== Mus musculus Ift52 – Intraflagellar transport protein 52 homolog ==

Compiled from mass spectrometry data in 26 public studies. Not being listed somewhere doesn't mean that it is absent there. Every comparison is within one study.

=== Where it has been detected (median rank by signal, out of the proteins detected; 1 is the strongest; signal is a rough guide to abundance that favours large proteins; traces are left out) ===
round spermatids | no. 2400 of 6100 (2 studies, 2100 to 2800)
alveolar type 2 cells | no. 1900 of 3700 (1 study)
testis | no. 2600 of 5900 (5 studies, 2000 to 3300)
embryo head | no. 3300 of 7400 (1 study)
astrocytes | no. 3600 of 6200 (1 study)
tenocytes | no. 4100 of 6200 (1 study)
lung | no. 4700 of 7900 (3 studies, 4400 to 5500)
pluripotent stem cells | no. 4400 of 7000 (1 study)
embryonic fibroblasts | no. 5000 of 8200 (3 studies, 3900 to 5000)
spinal cord stem cell cultures | no. 5000 of 7700 (1 study)
brain endothelial cells | no. 5000 of 7200 (1 study)
forebrain | no. 5300 of 7600 (1 study)
primary neurons | no. 6400 of 9200 (1 study)

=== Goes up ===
96 h vs 0 h, in mouse embryonic stem cell-derived gastruloids: quantified only in 96 h (n=3)
tirapazamine-resistant subline (kept in 5 µM tirapazamine) vs parental line, in mouse MH22a hepatoma cells: 1.3-fold (n=3)
zygotene vs leptotene spermatocytes, in sorted male germ cells from mouse testis: 1.8-fold (n=3)
early pachytene vs zygotene spermatocytes, in sorted male germ cells from mouse testis: 2.9-fold (n=3)

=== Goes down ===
Elp3 knockout vs control, both DMSO, in mouse EPP2 pancreatic cancer cells with doxycycline-induced Cas9: 1.5-fold (n=5)
Mov10l1 conditional knockout vs littermate control, in testes of adult mice: 2.4-fold (n=5)
NHWD870 (4 mg/kg, 3 weeks) vs untreated, in testis of six-week-old male C57 mice: 1.4-fold (n=3)